eukaryotic translation initiation factor 2 gamma subunit (At1g04170) in Arabidopsis thaliana

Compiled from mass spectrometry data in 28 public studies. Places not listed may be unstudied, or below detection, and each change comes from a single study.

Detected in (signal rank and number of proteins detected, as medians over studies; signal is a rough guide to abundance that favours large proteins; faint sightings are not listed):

* root [#590 of 7100 (2 studies, 500 to 680)]
* embryo [#370 of 1900 (1 study)]
* cultured cells [#660 of 4700 (2 studies, 540 to 770)]
* shoot [#870 of 4700 (2 studies, 660 to 1100)]
* seedling [#870 of 4000 (11 studies, middle half 830 to 1300)]
* leaf [#770 of 2800 (5 studies, 530 to 1600)]
* seedling (Arabidopsis thaliana with Actinacidiphila bryophytorum) [#880 of 2400 (1 study)]
* seedling (Arabidopsis thaliana with Actinacidiphila cocklensis) [#940 of 2400 (1 study)]
* leaf epidermis [#1200 of 3700 (1 study)]
* leaf epidermis (Arabidopsis thaliana with Fusarium graminearum) [#1400 of 3600 (1 study)]

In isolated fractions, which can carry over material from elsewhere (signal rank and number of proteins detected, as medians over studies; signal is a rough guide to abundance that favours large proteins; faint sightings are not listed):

* leaf, cell wall [#280 of 2300 (1 study)]
* cultured cells, clathrin-coated vesicles [#480 of 3400 (1 study)]

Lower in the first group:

* Arabidopsis thaliana Col-0 plants | carbon starvation vs control with carbon | 2.5-fold (n=4)
* Arabidopsis thaliana Col-0 plants | nitrogen starvation vs control with nitrogen | 2.7-fold (n=4)
* Arabidopsis thaliana plants | carbon starvation vs control with carbon, in atg5 knockout | 1.7-fold (n=4)
* Arabidopsis thaliana plants | nitrogen starvation vs control with nitrogen, in atg5 knockout | 2.7-fold (n=4); this study has 3 more such comparisons

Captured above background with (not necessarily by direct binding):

* AtGRP7 RNA-bait pull-downs from nuclear protein extract of Arabidopsis thaliana seedlings vs empty-bead pull-downs from nuclear protein extract of Arabidopsis thaliana seedlings | AtGRP7 RNA bait pull-down vs empty beads | 3.7-fold (n=4)
* anti-GFP pull-downs from 7-day-old Arabidopsis thaliana seedlings expressing AP-3β-GFP vs anti-GFP pull-downs from 7-day-old Arabidopsis thaliana seedlings expressing GFP | AP-3β-GFP pull-down vs GFP alone | quantified only in AP-3β-GFP (n=2)
* streptavidin bead pull-downs of nucleoplasmic extracts from aerial parts of 14-day-old Arabidopsis thaliana Col-0 plants | pri-miR159a stem-loop RNA pull-down vs empty beads | 3.4-fold (n=4)